**Npy1r, Neuropeptide Y receptor type 1 in Mus musculus**

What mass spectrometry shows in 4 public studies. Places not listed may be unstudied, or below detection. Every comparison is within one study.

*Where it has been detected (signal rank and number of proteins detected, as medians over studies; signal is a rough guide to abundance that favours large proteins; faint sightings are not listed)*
* primary neurons; #6000 of 9200 (1 study)

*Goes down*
* NMDA-induced chemical LTD vs untreated, in primary cortical neurons cultured from E16.5 C57BL/6 mouse embryos: 1.7× (n=4)
* high-pain neuromas vs uninjured intact nerves, in sciatic nerve tissue of adult mice: 1.4× (n=6)

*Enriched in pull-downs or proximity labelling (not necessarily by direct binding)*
* Homer1 intrabody-TurboID vs control TurboID, in biotinylated proteins captured from hippocampal CA1 pyramidal neurons of mice: quantified only in Homer1-TurboID (n=4)

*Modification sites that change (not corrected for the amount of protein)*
* S367 phosphorylation (Q04573): 450 mOsm/l medium vs 350 mOsm/l control, both at 37 °C, in quiescent primary lung fibroblasts from mice, grown to confluence in culture: 2.1× higher (n=2)
* S367 phosphorylation (Q04573): 32 °C vs 37 °C, both in 350 mOsm/l medium, in quiescent primary lung fibroblasts from mice, grown to confluence in culture: 2.4× higher (n=2)